PC O-33:0

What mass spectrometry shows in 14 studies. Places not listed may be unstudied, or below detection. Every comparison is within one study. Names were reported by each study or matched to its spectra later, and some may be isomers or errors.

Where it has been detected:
brain (Mus musculus) [2 studies]
liver (Mus musculus) [2 studies]
skeletal muscle (Danio rerio) [1 study]
whole body (Haemonchus contortus) [1 study]
HEK293 cells (Homo sapiens) [1 study]
22Rv1 cells (Homo sapiens) [1 study]
superior frontal grey matter (Homo sapiens) [1 study]
superior frontal white matter (Homo sapiens) [1 study]
superior parietal grey matter (Homo sapiens) [1 study]
superior parietal white matter (Homo sapiens) [1 study]
MIA PaCa-2 cells (Homo sapiens) [1 study]
blood (Homo sapiens) [1 study]
brain (Mesocricetus auratus) [1 study]
CD8+ T cells (Mus musculus) [1 study]
mPDAC1 cells (Mus musculus) [1 study]
pancreatic cancer cells (Mus musculus) [1 study]
blood serum (Rattus norvegicus) [1 study]
hippocampus (Rattus norvegicus) [1 study]
heart (Rattus norvegicus) [1 study]
kidney (Rattus norvegicus) [1 study]
lung (Rattus norvegicus) [1 study]
liver (Rattus norvegicus) [1 study]

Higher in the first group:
KrasG12D; Trp53-null mouse pancreatic ductal adenocarcinoma cells (mPDAC1) cultured in TIFM supplemented with 1.149 mM arginine vs KrasG12D; Trp53-null mouse pancreatic ductal adenocarcinoma cells (mPDAC1) cultured in TIFM; arginine supplementation (1.149 mM) vs none, in TIFM with lipid-replete serum: 2.3-fold (n=3)

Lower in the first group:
activated OT-I CD8+ T cells from mice expanded in culture; phosphoethanolamine (1 day) vs control medium: 3.8-fold (n=5)
activated OT-I CD8+ T cells from mice expanded in culture; phosphoethanolamine (3 days) vs control medium: 4.9-fold (n=5)
activated OT-I CD8+ T cells from mice expanded in culture; phosphoethanolamine (5 days) vs control medium: 5.3-fold (n=5)
mouse pancreatic ductal adenocarcinoma mPDAC1 cells cultured in TIFM supplemented with arginine (1.149 mM); alpha-eleostearic acid (50 uM, 24 h) vs vehicle, in TIFM plus arginine: 1.6-fold (n=3)
KrasG12D; Trp53-null mouse pancreatic ductal adenocarcinoma cells (mPDAC1) cultured in TIFM; lipid-depleted vs lipid-replete serum, in TIFM: 2.3-fold (n=3)